Hordeum vulgare M0V0J0 (Aspartate aminotransferase)

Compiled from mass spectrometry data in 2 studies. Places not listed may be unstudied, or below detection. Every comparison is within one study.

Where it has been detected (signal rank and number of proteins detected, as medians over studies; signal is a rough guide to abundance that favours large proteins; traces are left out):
* shoot  #310 of 1800 (1 study)
* root  #480 of 1900 (1 study)
* root tip  #1100 of 3900 (1 study)

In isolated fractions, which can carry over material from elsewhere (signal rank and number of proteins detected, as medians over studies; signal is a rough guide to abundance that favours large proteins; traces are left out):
* root tip, chromosome-depleted fraction  #950 of 4200 (1 study)

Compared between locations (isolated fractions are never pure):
* shoot vs root, untreated, in Hordeum vulgare: 1.7-fold higher (n=3)